== Os01g0926300 protein (Os01g0926300) in Oryza sativa [Q5JK10] ==

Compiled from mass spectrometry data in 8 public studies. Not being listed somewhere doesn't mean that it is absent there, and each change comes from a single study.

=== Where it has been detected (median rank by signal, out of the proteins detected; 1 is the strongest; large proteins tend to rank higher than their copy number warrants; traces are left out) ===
  seedling — #56 of 4200 (1 study)
  shoot (Oryza sativa with Rhizoctonia solani) — #80 of 4300 (1 study)
  shoot — #87 of 4300 (1 study)
  leaf — #260 of 7500 (5 studies, 120 to 290)
  cultured cells — #140 of 1900 (1 study)
  seed — #430 of 6000 (1 study)
  leaf (Oryza sativa with Schizotetranychus oryzae) — #150 of 510 (1 study)

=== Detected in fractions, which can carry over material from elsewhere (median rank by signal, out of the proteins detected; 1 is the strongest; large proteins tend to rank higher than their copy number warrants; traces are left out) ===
  shoot, extracellular vesicles — #610 of 3900 (1 study)
  shoot, extracellular vesicles (Oryza sativa with Rhizoctonia solani) — #780 of 3300 (1 study)

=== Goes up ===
  leaves of greenhouse-grown Oryza sativa cv. Nipponbare plants; Schizotetranychus oryzae infestation vs control: 2.2-fold (n=3)

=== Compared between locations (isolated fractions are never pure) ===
  Oryza sativa; seed vs leaf: 2.3-fold lower (n=3)